== Arabidopsis thaliana MEE59 AT4g37300/C7A10_60 ==

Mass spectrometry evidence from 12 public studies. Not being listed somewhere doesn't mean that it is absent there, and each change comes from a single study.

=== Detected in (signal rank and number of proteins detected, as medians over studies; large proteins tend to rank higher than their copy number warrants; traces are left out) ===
leaf: no. 560 of 1700 (8 studies, middle half 470 to 680)
shoot: no. 2000 of 3700 (1 study)
seed: no. 3000 of 7800 (1 study)

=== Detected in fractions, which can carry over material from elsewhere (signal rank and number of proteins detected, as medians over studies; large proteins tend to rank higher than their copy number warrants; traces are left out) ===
leaf, endogenous peptides: no. 21 of 180 (1 study)
seed, monosomes: no. 530 of 6300 (1 study)
seed, polysomes: no. 1200 of 5300 (1 study)

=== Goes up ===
seeds of Arabidopsis thaliana accession Cvi-0 vs seeds of Arabidopsis thaliana accession Col-0; Cvi-0 vs Col-0, imbibed seeds, monosomal fraction: 4.9-fold (n=3)
seeds of Arabidopsis thaliana accession Cvi-0 vs seeds of Arabidopsis thaliana accession Col-0; Cvi-0 vs Col-0, imbibed seeds, polysomal fraction: 5.5-fold (n=3)